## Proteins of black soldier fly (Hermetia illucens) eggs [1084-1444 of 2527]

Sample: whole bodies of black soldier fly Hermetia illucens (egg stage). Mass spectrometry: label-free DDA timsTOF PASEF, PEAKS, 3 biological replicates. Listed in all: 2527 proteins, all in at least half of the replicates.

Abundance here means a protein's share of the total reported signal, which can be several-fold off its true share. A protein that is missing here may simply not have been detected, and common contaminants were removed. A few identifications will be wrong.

1084. COP9 signalosome complex subunit 1b (XP_037904937.1)	2.8 ppm
1085. tether containing UBX domain for GLUT4 (XP_037921222.1)	2.8 ppm
1086. uncharacterized protein DDB_G0283357 isoform X6 (XP_037925703.1)	2.8 ppm
1087. eukaryotic translation initiation factor 5 (XP_037918458.1)	2.8 ppm
1088. ankyrin repeat domain-containing protein 49 (XP_037911061.1)	2.7 ppm
1089. ribosome-binding protein 1 isoform X2 (XP_037925168.1)	2.7 ppm
1090. AFG3-like protein 2 (XP_037904926.1)	2.7 ppm
1091. phagocyte signaling-impaired protein (XP_037924140.1)	2.7 ppm
1092. nucleoprotein TPR isoform X3 (XP_037913910.1)	2.7 ppm
1093. myotubularin-related protein 4 isoform X1 (XP_037918379.1)	2.7 ppm
1094. translation initiation factor IF-3 (XP_037915594.1)	2.7 ppm
1095. 40S ribosomal protein S26 (XP_037915690.1)	2.7 ppm
1096. protein sly1 homolog (XP_037923182.1)	2.7 ppm
1097. chromobox protein homolog 3-like (XP_037926918.1)	2.7 ppm
1098. trans-1 2-dihydrobenzene-1 2-diol dehydrogenase-like (XP_037910786.1)	2.7 ppm
1099. heterogeneous nuclear ribonucleoprotein 27C (XP_037910455.1)	2.7 ppm
1100. programmed cell death protein 5 (XP_037904588.1)	2.6 ppm
1101. uncharacterized protein LOC119655201 (XP_037916901.1)	2.6 ppm
1102. esterase FE4-like (XP_037917727.1)	2.6 ppm
1103. DNA polymerase delta catalytic subunit (XP_037907865.1)	2.6 ppm
1104. protein SEC13 homolog (XP_037918809.1)	2.6 ppm
1105. N-alpha-acetyltransferase 15 NatA auxiliary subunit (XP_037926001.1)	2.6 ppm
1106. 6-phosphofructo-2-kinase/fructose-2 6-bisphosphatase isoform X2 (XP_037916236.1)	2.6 ppm
1107. lissencephaly-1 homolog (XP_037915708.1)	2.6 ppm
1108. mitotic checkpoint protein BUB3 (XP_037912601.1)	2.6 ppm
1109. probable prefoldin subunit 5 (XP_037911098.1)	2.6 ppm
1110. serine/threonine-protein kinase polo isoform X1 (XP_037909174.1)	2.6 ppm
1111. protein slender lobes isoform X3 (XP_037909995.1)	2.5 ppm, seen in 2 of 3
1112. general odorant-binding protein 99a-like isoform X1 (XP_037918210.1)	2.5 ppm, seen in 2 of 3
1113. protein CTLA-2-alpha-like (XP_037923331.1)	2.5 ppm
1114. uncharacterized protein LOC119656143 (XP_037918404.1)	2.5 ppm, seen in 2 of 3
1115. peroxiredoxin-1 (XP_037907103.1)	2.5 ppm, seen in 2 of 3
1116. hrp65 protein-like isoform X2 (XP_037925247.1)	2.5 ppm, seen in 2 of 3
1117. ubiquitin-conjugating enzyme E2-22 kDa (XP_037907625.1)	2.5 ppm
1118. COP9 signalosome complex subunit 3 (XP_037907855.1)	2.4 ppm
1119. protein hu-li tai shao isoform X1 (XP_037916924.1)	2.4 ppm, seen in 2 of 3
1120. ras-related protein Rab-2A (XP_037915846.1)	2.4 ppm
1121. omega-amidase NIT2 (XP_037918899.1)	2.4 ppm
1122. la-related protein 1 isoform X1 (XP_037913665.1)	2.4 ppm
1123. serine protease easter-like (XP_037909485.1)	2.4 ppm
1124. chromodomain-helicase-DNA-binding protein Mi-2 homolog (XP_037904696.1)	2.4 ppm
1125. uncharacterized protein LOC119656997 isoform X3 (XP_037919665.1)	2.4 ppm
1126. kelch-like protein 1 (XP_037908516.1)	2.4 ppm
1127. SRSF protein kinase 3 isoform X1 (XP_037904086.1)	2.4 ppm
1128. histone acetyltransferase type B catalytic subunit (XP_037924717.1)	2.4 ppm
1129. glucose dehydrogenase (XP_037915213.1)	2.3 ppm
1130. eukaryotic translation initiation factor 3 subunit F-1 (XP_037919141.1)	2.3 ppm
1131. DNA topoisomerase 2 isoform X2 (XP_037909689.1)	2.3 ppm, seen in 2 of 3
1132. neurocalcin homolog (XP_037905167.1)	2.3 ppm
1133. translocon-associated protein subunit delta (XP_037911106.1)	2.3 ppm
1134. nuclear protein localization protein 4 homolog (XP_037925148.1)	2.3 ppm
1135. sorting nexin-2 (XP_037902668.1)	2.3 ppm
1136. cystathionine beta-synthase-like protein (XP_037919181.1)	2.3 ppm
1137. calumenin-B isoform X2 (XP_037915733.1)	2.3 ppm, seen in 2 of 3
1138. trehalase isoform X2 (XP_037913973.1)	2.3 ppm
1139. calcineurin subunit B type 2 isoform X1 (XP_037904526.1)	2.3 ppm
1140. methionine aminopeptidase 1 (XP_037911265.1)	2.3 ppm
1141. selenoprotein F (XP_037908694.1)	2.3 ppm
1142. dynein light chain 1 cytoplasmic isoform X2 (XP_037918373.1)	2.2 ppm
1143. RNA-binding protein squid-like (XP_037904478.1)	2.2 ppm
1144. cytochrome b5 (XP_037914985.1)	2.2 ppm
1145. ribonucleoside-diphosphate reductase large subunit-like (XP_037903376.1)	2.2 ppm
1146. enhancer of mRNA-decapping protein 4 homolog isoform X4 (XP_037912104.1)	2.2 ppm, seen in 2 of 3
1147. homocysteine S-methyltransferase 1-like (XP_037902733.1)	2.2 ppm
1148. uncharacterized protein LOC119655400 (XP_037917210.1)	2.2 ppm
1149. mitochondrial import receptor subunit TOM22 homolog isoform X1 (XP_037907480.1)	2.2 ppm
1150. protein bicaudal D (XP_037915007.1)	2.2 ppm
1151. dynamin isoform X2 (XP_037913935.1)	2.2 ppm, seen in 2 of 3
1152. protein ERGIC-53 (XP_037905456.1)	2.2 ppm
1153. inactive selenide water dikinase-like protein (XP_037926392.1)	2.2 ppm
1154. integral membrane protein 2A (XP_037913685.1)	2.2 ppm
1155. serine-arginine protein 55 isoform X2 (XP_037909298.1)	2.1 ppm
1156. putative aminopeptidase W07G4.4 (XP_037914095.1)	2.1 ppm
1157. WD repeat and HMG-box DNA-binding protein 1 (XP_037903894.1)	2.1 ppm
1158. myosin regulatory light chain sqh (XP_037913218.1)	2.1 ppm
1159. V-type proton ATPase subunit S1 (XP_037921011.1)	2.1 ppm
1160. pyruvate dehydrogenase E1 component subunit beta mitochondrial (XP_037912206.1)	2.1 ppm, seen in 2 of 3
1161. signal peptidase complex catalytic subunit SEC11A (XP_037919045.1)	2.1 ppm
1162. alanine--tRNA ligase mitochondrial (XP_037908133.1)	2.1 ppm
1163. atlastin isoform X3 (XP_037913389.1)	2 ppm
1164. pre-mRNA-processing factor 19 (XP_037902494.1)	2 ppm
1165. uncharacterized protein LOC119647126 (XP_037903841.1)	2 ppm
1166. delta-aminolevulinic acid dehydratase (XP_037914057.1)	2 ppm
1167. huntingtin-interacting protein K isoform X1 (XP_037912574.1)	2 ppm
1168. transmembrane emp24 domain-containing protein bai isoform X2 (XP_037920120.1)	2 ppm
1169. vacuolar protein sorting-associated protein 29 (XP_037925636.1)	2 ppm
1170. proteasome inhibitor PI31 subunit isoform X3 (XP_037903638.1)	2 ppm
1171. protein canopy 4 (XP_037915591.1)	2 ppm
1172. phosphatidylinositol-3-phosphatase SAC1 (XP_037920516.1)	2 ppm
1173. probable isocitrate dehydrogenase (XP_037915768.1)	2 ppm
1174. ubiquitin-conjugating enzyme E2 H (XP_037919129.1)	2 ppm
1175. uncharacterized protein LOC119659035 (XP_037922858.1)	2 ppm
1176. reticulon-1 isoform X1 (XP_037914714.1)	2 ppm
1177. ribosomal protein S6 kinase beta-2 isoform X2 (XP_037904473.1)	2 ppm
1178. uncharacterized protein LOC119661744 (XP_037927138.1)	2 ppm
1179. otefin-like isoform X1 (XP_037926445.1)	2 ppm, seen in 2 of 3
1180. translin (XP_037922890.1)	2 ppm
1181. cytochrome c1 heme protein mitochondrial (XP_037906038.1)	2 ppm
1182. regulator of chromosome condensation-like (XP_037924289.1)	2 ppm
1183. exportin-1 (XP_037909321.1)	2 ppm, seen in 2 of 3
1184. uncharacterized protein LOC119648342 (XP_037905966.1)	2 ppm
1185. endoplasmic reticulum junction formation protein lunapark-B (XP_037926426.1)	1.9 ppm
1186. TOM1-like protein 2 isoform X2 (XP_037904353.1)	1.9 ppm, seen in 2 of 3
1187. NADP-dependent malic enzyme isoform X1 (XP_037910923.1)	1.9 ppm
1188. serine/threonine-protein phosphatase 4 regulatory subunit 1-like isoform X2 (XP_037922132.1)	1.9 ppm
1189. prostaglandin reductase 1-like isoform X2 (XP_037903096.1)	1.9 ppm, seen in 2 of 3
1190. ras-related protein rab7 (XP_037919633.1)	1.9 ppm
1191. ankyrin repeat and LEM domain-containing protein 2 (XP_037920529.1)	1.9 ppm
1192. persulfide dioxygenase ETHE1 mitochondrial (XP_037918017.1)	1.9 ppm
1193. furin-like protease 2 isoform X2 (XP_037916191.1)	1.9 ppm
1194. aldo-keto reductase family 1 member B7-like (XP_037908552.1)	1.9 ppm
1195. serine/threonine-protein phosphatase Pgam5 mitochondrial isoform X1 (XP_037917512.1)	1.9 ppm
1196. m7GpppX diphosphatase (XP_037923305.1)	1.9 ppm
1197. replication factor C subunit 4 (XP_037923998.1)	1.9 ppm
1198. EGF domain-specific O-linked N-acetylglucosamine transferase (XP_037927101.1)	1.9 ppm
1199. 60S ribosomal protein L34-like (XP_037918388.1)	1.9 ppm
1200. myotubularin-related protein 2 (XP_037910359.1)	1.9 ppm
1201. pyridoxal phosphate homeostasis protein (XP_037911078.1)	1.9 ppm
1202. protein will die slowly (XP_037916801.1)	1.9 ppm
1203. ubiquitin-conjugating enzyme E2 S (XP_037920326.1)	1.9 ppm
1204. 1-phosphatidylinositol 4 5-bisphosphate phosphodiesterase gamma-1 isoform X2 (XP_037916124.1)	1.8 ppm
1205. MYG1 protein (XP_037923350.1)	1.8 ppm
1206. vacuolar protein sorting-associated protein 35 (XP_037926393.1)	1.8 ppm
1207. phosphatidylinositol transfer protein alpha isoform isoform X1 (XP_037923376.1)	1.8 ppm
1208. guanylate kinase isoform X2 (XP_037917454.1)	1.8 ppm
1209. methylthioribose-1-phosphate isomerase (XP_037911592.1)	1.8 ppm, seen in 2 of 3
1210. proteasome-associated protein ECM29 homolog (XP_037916027.1)	1.8 ppm
1211. uncharacterized protein LOC119649364 (XP_037907406.1)	1.8 ppm
1212. SH3 domain-containing kinase-binding protein 1 isoform X3 (XP_037909864.1)	1.8 ppm, seen in 2 of 3
1213. replication protein A 32 kDa subunit isoform X1 (XP_037910794.1)	1.8 ppm
1214. dynein light chain roadblock-type 2-like (XP_037917815.1)	1.8 ppm
1215. ras-related protein Rab-10 (XP_037919668.1)	1.8 ppm
1216. ADP-ribosylation factor-like protein 8 (XP_037923456.1)	1.8 ppm
1217. myelin expression factor 2 (XP_037922796.1)	1.7 ppm
1218. RNA-binding protein 1 (XP_037904787.1)	1.7 ppm
1219. ER membrane protein complex subunit 1 isoform X2 (XP_037921970.1)	1.7 ppm
1220. striatin-3 (XP_037926714.1)	1.7 ppm
1221. prefoldin subunit 3 (XP_037924695.1)	1.7 ppm
1222. eukaryotic translation initiation factor 2 subunit 2 isoform X2 (XP_037907191.1)	1.7 ppm
1223. N-acetylgalactosaminyltransferase 7 (XP_037919176.1)	1.7 ppm
1224. uncharacterized protein LOC119660821 (XP_037925609.1)	1.7 ppm
1225. 60S ribosomal protein L44 (XP_037902618.1)	1.7 ppm
1226. protein zwilch isoform X2 (XP_037921997.1)	1.7 ppm
1227. rab3 GTPase-activating protein regulatory subunit isoform X1 (XP_037919424.1)	1.7 ppm
1228. putative pre-mRNA-splicing factor ATP-dependent RNA helicase PRP1 (XP_037917306.1)	1.7 ppm
1229. ubiquitin-fold modifier-conjugating enzyme 1 (XP_037926402.1)	1.7 ppm
1230. rho GDP-dissociation inhibitor 1 isoform X3 (XP_037906670.1)	1.7 ppm, seen in 2 of 3
1231. chitobiosyldiphosphodolichol beta-mannosyltransferase (XP_037924151.1)	1.7 ppm
1232. uncharacterized protein DDB_G0271670 isoform X2 (XP_037925479.1)	1.7 ppm
1233. uncharacterized protein LOC119650304 (XP_037908888.1)	1.7 ppm, seen in 2 of 3
1234. annexin B10-like (XP_037912781.1)	1.7 ppm
1235. methylglutaconyl-CoA hydratase mitochondrial (XP_037912398.1)	1.7 ppm
1236. eukaryotic translation initiation factor 2A (XP_037904477.1)	1.7 ppm
1237. nuclear pore complex protein Nup133 (XP_037912863.1)	1.7 ppm
1238. dihydrolipoyllysine-residue succinyltransferase component of 2-oxoglutarate dehydrogenase complex mitochondrial (XP_037922392.1)	1.7 ppm
1239. elongin-B (XP_037903118.1)	1.7 ppm
1240. RNA-binding protein Rsf1-like (XP_037904177.1)	1.7 ppm
1241. muscle M-line assembly protein unc-89 isoform X2 (XP_037915998.1)	1.7 ppm, seen in 2 of 3
1242. DE-cadherin (XP_037906431.1)	1.6 ppm
1243. protein krasavietz (XP_037925024.1)	1.6 ppm, seen in 2 of 3
1244. membrane-associated progesterone receptor component 1-like (XP_037919819.1)	1.6 ppm
1245. survival motor neuron protein (XP_037914827.1)	1.6 ppm
1246. probable methylthioribulose-1-phosphate dehydratase (XP_037919069.1)	1.6 ppm
1247. ATP-binding cassette sub-family F member 1 (XP_037914777.1)	1.6 ppm
1248. glycine cleavage system H protein mitochondrial (XP_037905810.1)	1.6 ppm
1249. neprilysin-2 isoform X3 (XP_037924759.1)	1.6 ppm, seen in 2 of 3
1250. transport and Golgi organization protein 11 (XP_037917687.1)	1.6 ppm
1251. alpha-actinin sarcomeric isoform X3 (XP_037918292.1)	1.6 ppm
1252. ethanolamine-phosphate cytidylyltransferase isoform X2 (XP_037910627.1)	1.6 ppm
1253. eukaryotic translation initiation factor 3 subunit J (XP_037924655.1)	1.6 ppm
1254. nuclear pore complex protein Nup205 (XP_037920610.1)	1.6 ppm, seen in 2 of 3
1255. LDLR chaperone boca (XP_037902612.1)	1.6 ppm
1256. G-protein-signaling modulator 2 isoform X2 (XP_037913277.1)	1.6 ppm
1257. hyaluronidase Tab y 2.0101-like (XP_037915807.1)	1.6 ppm, seen in 2 of 3
1258. UDP-glucose 4-epimerase-like (XP_037902454.1)	1.6 ppm, seen in 2 of 3
1259. tubulin-specific chaperone A (XP_037922635.1)	1.6 ppm, seen in 2 of 3
1260. stromal cell-derived factor 2 (XP_037924500.1)	1.6 ppm
1261. filamin-A isoform X2 (XP_037910392.1)	1.6 ppm
1262. uncharacterized protein LOC119646425 (XP_037902800.1)	1.6 ppm
1263. proteasome assembly chaperone 2 (XP_037922881.1)	1.6 ppm
1264. elongation factor Ts mitochondrial (XP_037912659.1)	1.6 ppm
1265. vacuolar protein sorting-associated protein 26B-like (XP_037925689.1)	1.6 ppm
1266. transcription elongation factor S-II isoform X1 (XP_037910974.1)	1.5 ppm
1267. aspartate--tRNA ligase mitochondrial isoform X2 (XP_037926872.1)	1.5 ppm
1268. centromere/kinetochore protein zw10 (XP_037917300.1)	1.5 ppm
1269. nucleotide exchange factor Sil1 (XP_037922683.1)	1.5 ppm
1270. COP9 signalosome complex subunit 7 isoform X2 (XP_037926209.1)	1.5 ppm, seen in 2 of 3
1271. uncharacterized protein LOC119653938 (XP_037915025.1)	1.5 ppm
1272. motile sperm domain-containing protein 2-like (XP_037904716.1)	1.5 ppm
1273. lysine-specific demethylase 3A isoform X4 (XP_037916053.1)	1.5 ppm, seen in 2 of 3
1274. uncharacterized protein LOC119660466 (XP_037924967.1)	1.5 ppm
1275. dnaJ homolog subfamily C member 2 (XP_037905391.1)	1.5 ppm
1276. heterogeneous nuclear ribonucleoprotein A1-like isoform X1 (XP_037921847.1)	1.5 ppm, seen in 2 of 3
1277. bacchus (XP_037911940.1)	1.5 ppm, seen in 2 of 3
1278. 6-phosphogluconate dehydrogenase decarboxylating (XP_037903425.1)	1.5 ppm
1279. serine protease 7-like (XP_037909905.1)	1.5 ppm
1280. signal peptidase complex subunit 2 (XP_037908274.1)	1.5 ppm
1281. venom carboxylesterase-6-like (XP_037923898.1)	1.5 ppm
1282. dnaJ protein homolog 1-like (XP_037905998.1)	1.5 ppm
1283. mitogen-activated protein kinase ERK-A isoform X1 (XP_037911406.1)	1.5 ppm
1284. NEDD8 ultimate buster 1-like (XP_037920735.1)	1.5 ppm
1285. GIGYF family protein CG11148 (XP_037926129.1)	1.5 ppm, seen in 2 of 3
1286. UDP-glucosyltransferase 2-like (XP_037917586.1)	1.5 ppm
1287. probable ATP-dependent RNA helicase DDX20 (XP_037907437.1)	1.5 ppm
1288. WD repeat-containing protein 61 (XP_037912822.1)	1.5 ppm
1289. gametocyte-specific factor 1 homolog (XP_037920936.1)	1.5 ppm
1290. U6 snRNA-associated Sm-like protein LSm3 (XP_037921059.1)	1.5 ppm, seen in 2 of 3
1291. coilin (XP_037912972.1)	1.5 ppm
1292. short-chain specific acyl-CoA dehydrogenase mitochondrial (XP_037923662.1)	1.5 ppm
1293. regulator of nonsense transcripts 1 homolog (XP_037914523.1)	1.5 ppm
1294. failed axon connections isoform X2 (XP_037904668.1)	1.5 ppm
1295. ATP-dependent RNA helicase Ddx1 (XP_037917276.1)	1.5 ppm
1296. 54S ribosomal protein L12 mitochondrial (XP_037915625.1)	1.5 ppm
1297. actin-like protein 6B (XP_037902654.1)	1.5 ppm
1298. sentrin-specific protease 8 (XP_037916128.1)	1.5 ppm
1299. death-associated protein 1 (XP_037915539.1)	1.5 ppm
1300. succinate dehydrogenase [ubiquinone] iron-sulfur subunit mitochondrial (XP_037926448.1)	1.5 ppm
1301. mitochondrial fission 1 protein isoform X2 (XP_037912411.1)	1.5 ppm
1302. dnaJ homolog shv (XP_037912813.1)	1.5 ppm
1303. methylosome subunit pICln (XP_037916879.1)	1.5 ppm
1304. aminoacylase-1-like (XP_037921239.1)	1.4 ppm
1305. esterase E4-like (XP_037916016.1)	1.4 ppm, seen in 2 of 3
1306. 2-acylglycerol O-acyltransferase 1-like (XP_037916550.1)	1.4 ppm
1307. eukaryotic translation initiation factor 3 subunit L (XP_037904344.1)	1.4 ppm
1308. transcription factor A mitochondrial (XP_037926903.1)	1.4 ppm
1309. vesicle-fusing ATPase 1-like (XP_037919485.1)	1.4 ppm
1310. 23 kDa integral membrane protein-like (XP_037926565.1)	1.4 ppm
1311. FAD-dependent oxidoreductase domain-containing protein 1-like (XP_037913157.1)	1.4 ppm
1312. eukaryotic translation initiation factor 4 gamma 2 partial (XP_037907082.1)	1.4 ppm
1313. protein PRRC2C (XP_037917345.1)	1.4 ppm
1314. E3 UFM1-protein ligase 1 homolog (XP_037923365.1)	1.4 ppm
1315. myophilin (XP_037905875.1)	1.4 ppm
1316. transportin-1 isoform X1 (XP_037904917.1)	1.4 ppm, seen in 2 of 3
1317. alcohol dehydrogenase 2-like (XP_037906903.1)	1.4 ppm
1318. CDGSH iron-sulfur domain-containing protein 2 homolog (XP_037912450.1)	1.4 ppm
1319. adult cuticle protein 1-like (XP_037926860.1)	1.4 ppm
1320. PI-stichotoxin-She2a-like (XP_037903431.1)	1.4 ppm
1321. probable GDP-L-fucose synthase (XP_037915287.1)	1.4 ppm
1322. eukaryotic translation initiation factor 3 subunit K (XP_037916980.1)	1.4 ppm
1323. ERI1 exoribonuclease 2 isoform X3 (XP_037915740.1)	1.4 ppm, seen in 2 of 3
1324. uncharacterized protein LOC119651415 (XP_037910938.1)	1.4 ppm
1325. fatty acid synthase (XP_037911608.1)	1.3 ppm, seen in 2 of 3
1326. charged multivesicular body protein 4c isoform X1 (XP_037923067.1)	1.3 ppm, seen in 2 of 3
1327. small nuclear ribonucleoprotein-associated protein B (XP_037910696.1)	1.3 ppm
1328. glucose-induced degradation protein 8 homolog (XP_037918791.1)	1.3 ppm
1329. uncharacterized protein LOC119648709 (XP_037906446.1)	1.3 ppm
1330. protein spartin (XP_037923393.1)	1.3 ppm, seen in 2 of 3
1331. 'rRNA 2''-O-methyltransferase fibrillarin (XP_037906982.1)	1.3 ppm
1332. uncharacterized protein LOC119654405 (XP_037915717.1)	1.3 ppm
1333. uncharacterized protein LOC119651631 (XP_037911224.1)	1.3 ppm
1334. diphosphoinositol polyphosphate phosphohydrolase 1 (XP_037905350.1)	1.3 ppm
1335. NAD(P)H-hydrate epimerase (XP_037913308.1)	1.3 ppm
1336. amidophosphoribosyltransferase-like (XP_037919055.1)	1.3 ppm, seen in 2 of 3
1337. WD repeat domain phosphoinositide-interacting protein 2 isoform X3 (XP_037905354.1)	1.3 ppm
1338. transmembrane emp24 domain-containing protein eca (XP_037924896.1)	1.3 ppm
1339. ataxin-2 homolog isoform X2 (XP_037921942.1)	1.3 ppm
1340. cysteine and histidine-rich domain-containing protein (XP_037911603.1)	1.3 ppm
1341. 28S ribosomal protein S29 mitochondrial (XP_037921187.1)	1.3 ppm
1342. cullin-5 (XP_037924306.1)	1.3 ppm
1343. inner nuclear membrane protein Man1 (XP_037906834.1)	1.3 ppm
1344. CAAX prenyl protease 1 homolog isoform X1 (XP_037915499.1)	1.3 ppm
1345. eukaryotic translation initiation factor 5B (XP_037905373.1)	1.3 ppm
1346. multidrug resistance-associated protein 4-like (XP_037921940.1)	1.3 ppm
1347. ubiquitin-like modifier-activating enzyme 5 (XP_037919455.1)	1.3 ppm
1348. V-type proton ATPase subunit D 1 (XP_037917052.1)	1.3 ppm
1349. adenylosuccinate lyase-like (XP_037909636.1)	1.3 ppm
1350. CCR4-NOT transcription complex subunit 1 (XP_037926740.1)	1.2 ppm
1351. long-chain-fatty-acid--CoA ligase 4 isoform X2 (XP_037914146.1)	1.2 ppm
1352. RAC serine/threonine-protein kinase (XP_037923129.1)	1.2 ppm
1353. E3 ubiquitin-protein ligase hyd isoform X3 (XP_037923281.1)	1.2 ppm, seen in 2 of 3
1354. uncharacterized protein LOC119656164 isoform X2 (XP_037918436.1)	1.2 ppm, seen in 2 of 3
1355. nuclear pore complex protein Nup58 (XP_037909878.1)	1.2 ppm
1356. xaa-Pro aminopeptidase 3 isoform X2 (XP_037919060.1)	1.2 ppm
1357. heat shock 70 kDa protein 14 (XP_037925831.1)	1.2 ppm
1358. ATP synthase membrane subunit DAPIT mitochondrial (XP_037902830.1)	1.2 ppm
1359. 2-oxoisovalerate dehydrogenase subunit alpha mitochondrial (XP_037923405.1)	1.2 ppm
1360. hydroxymethylglutaryl-CoA lyase mitochondrial (XP_037912965.1)	1.2 ppm
1361. ribosomal L1 domain-containing protein CG13096-like (XP_037907243.1)	1.2 ppm
1362. complex I assembly factor ACAD9 mitochondrial (XP_037921227.1)	1.2 ppm
1363. putative U5 small nuclear ribonucleoprotein 200 kDa helicase (XP_037905316.1)	1.2 ppm
1364. ATPase ASNA1 homolog (XP_037926957.1)	1.2 ppm
1365. chromatin-remodeling complex ATPase chain Iswi (XP_037917481.1)	1.2 ppm
1366. protein nessun dorma (XP_037903232.1)	1.2 ppm
1367. ras-related protein Rab-4B (XP_037916192.1)	1.2 ppm
1368. peroxisomal multifunctional enzyme type 2 (XP_037906311.1)	1.2 ppm
1369. replication factor C subunit 5 (XP_037920101.1)	1.2 ppm
1370. (E3-independent) E2 ubiquitin-conjugating enzyme UBE2O (XP_037912481.1)	1.2 ppm
1371. turripeptide Lol9.1 (XP_037924143.1)	1.2 ppm
1372. pancreatic triacylglycerol lipase-like (XP_037926968.1)	1.2 ppm
1373. protein Exd1 homolog (XP_037904548.1)	1.2 ppm, seen in 2 of 3
1374. SWI/SNF-related matrix-associated actin-dependent regulator of chromatin subfamily A containing DEAD/H box 1 homolog (XP_037911628.1)	1.2 ppm
1375. DNA ligase 1 isoform X4 (XP_037920947.1)	1.2 ppm
1376. NADH dehydrogenase [ubiquinone] 1 beta subcomplex subunit 9-like (XP_037912964.1)	1.2 ppm
1377. histone PARylation factor 1-like (XP_037917485.1)	1.2 ppm
1378. cytochrome c oxidase assembly factor 6 homolog (XP_037915920.1)	1.2 ppm
1379. acetyl-CoA acetyltransferase cytosolic (XP_037908318.1)	1.2 ppm
1380. ubiquitin-fold modifier 1 (XP_037925753.1)	1.2 ppm
1381. golgin-84 (XP_037922784.1)	1.2 ppm
1382. dynactin subunit 3 (XP_037922253.1)	1.2 ppm
1383. S-adenosylmethionine synthase isoform X1 (XP_037913591.1)	1.2 ppm
1384. uncharacterized protein LOC119661552 (XP_037926870.1)	1.2 ppm
1385. oligopeptidase A (XP_037922088.1)	1.2 ppm
1386. nuclear pore complex protein Nup107 (XP_037913766.1)	1.2 ppm
1387. heterogeneous nuclear ribonucleoprotein A1-like (XP_037918678.1)	1.2 ppm
1388. protein arginine N-methyltransferase 5-like (XP_037905272.1)	1.2 ppm
1389. uncharacterized protein LOC119653205 (XP_037913701.1)	1.2 ppm
1390. cytochrome c oxidase subunit 6C (XP_037910882.1)	1.2 ppm
1391. lysozyme-like (XP_037916134.1)	1.2 ppm
1392. translation machinery-associated protein 7 homolog (XP_037926485.1)	1.1 ppm
1393. RNA transcription translation and transport factor protein (XP_037923756.1)	1.1 ppm
1394. V-type proton ATPase subunit d 1 (XP_037920635.1)	1.1 ppm
1395. beclin-1-like protein (XP_037909571.1)	1.1 ppm
1396. glycerol-3-phosphate phosphatase-like (XP_037906920.1)	1.1 ppm
1397. cytochrome c oxidase subunit NDUFA4 (XP_037909779.1)	1.1 ppm
1398. probable ATP-dependent RNA helicase spindle-E (XP_037923828.1)	1.1 ppm
1399. probable prefoldin subunit 2 (XP_037907523.1)	1.1 ppm
1400. CCA tRNA nucleotidyltransferase 1 mitochondrial isoform X2 (XP_037921957.1)	1.1 ppm
1401. peroxisomal multifunctional enzyme type 2 (XP_037920113.1)	1.1 ppm
1402. DENN domain-containing protein Crag isoform X1 (XP_037914737.1)	1.1 ppm
1403. nuclear pore complex protein Nup160 homolog (XP_037920620.1)	1.1 ppm
1404. calcyclin-binding protein (XP_037915531.1)	1.1 ppm
1405. BAG domain-containing protein Samui-like (XP_037911742.1)	1.1 ppm
1406. hsp70-binding protein 1 (XP_037915139.1)	1.1 ppm
1407. signal recognition particle subunit SRP68 (XP_037907285.1)	1.1 ppm
1408. uroporphyrinogen decarboxylase isoform X2 (XP_037915538.1)	1.1 ppm
1409. histone-arginine methyltransferase CARMER (XP_037925235.1)	1.1 ppm
1410. kinesin-like protein KIN-7I (XP_037926413.1)	1.1 ppm
1411. serine-rich adhesin for platelets isoform X2 (XP_037918170.1)	1.1 ppm
1412. ras-like GTP-binding protein Rho1 isoform X2 (XP_037902901.1)	1.1 ppm, seen in 2 of 3
1413. ATP synthase subunit e mitochondrial (XP_037916391.1)	1.1 ppm
1414. cyclin-G-associated kinase (XP_037922996.1)	1.1 ppm
1415. heat shock protein beta-1 isoform X2 (XP_037918884.1)	1.1 ppm
1416. ras-related protein Rab-8A (XP_037908745.1)	1.1 ppm
1417. uncharacterized protein LOC119658929 (XP_037922685.1)	1.1 ppm
1418. mucin-16-like isoform X2 (XP_037923289.1)	1.1 ppm, seen in 2 of 3
1419. protein ELYS (XP_037915372.1)	1.1 ppm
1420. pyruvate dehydrogenase phosphatase regulatory subunit mitochondrial (XP_037914593.1)	1.1 ppm
1421. myotubularin-related protein 10-B (XP_037923796.1)	1.1 ppm
1422. NPC intracellular cholesterol transporter 1 isoform X3 (XP_037909345.1)	1 ppm
1423. serine protease snake-like (XP_037923590.1)	1 ppm
1424. defensin-like (XP_037905135.1)	1 ppm
1425. pre-mRNA-processing-splicing factor 8 (XP_037904179.1)	1 ppm, seen in 2 of 3
1426. nuclear pore complex protein Nup75 (XP_037917959.1)	1 ppm
1427. cyclin-dependent kinases regulatory subunit (XP_037913732.1)	1 ppm
1428. C-terminal-binding protein isoform X3 (XP_037913490.1)	1 ppm
1429. anamorsin homolog (XP_037910182.1)	1 ppm
1430. double-stranded RNA-specific editase 1-like isoform X2 (XP_037918956.1)	1 ppm
1431. DNA mismatch repair protein spellchecker 1 (XP_037908682.1)	1 ppm
1432. zinc finger protein 622 isoform X1 (XP_037916222.1)	1 ppm
1433. DNA polymerase delta subunit 2 isoform X2 (XP_037911243.1)	1 ppm
1434. ankyrin repeat and KH domain-containing protein mask isoform X4 (XP_037909761.1)	1 ppm, seen in 2 of 3
1435. adrenodoxin-like protein 1 mitochondrial (XP_037907060.1)	1 ppm
1436. aminoacylase-1-like (XP_037921238.1)	1 ppm
1437. 39S ribosomal protein L39 mitochondrial (XP_037907128.1)	1 ppm
1438. protein FAM136A (XP_037926802.1)	1 ppm
1439. NEDD8-conjugating enzyme Ubc12 (XP_037907643.1)	1 ppm
1440. CCR4-NOT transcription complex subunit 6-like isoform X1 (XP_037912957.1)	1 ppm
1441. translin-associated protein X (XP_037910478.1)	1 ppm
1442. procathepsin L (XP_037925872.1)	1 ppm
1443. beta-galactosidase-like isoform X2 (XP_037913146.1)	0.99 ppm
1444. E3 ubiquitin-protein ligase TRIP12 isoform X3 (XP_037922680.1)	0.99 ppm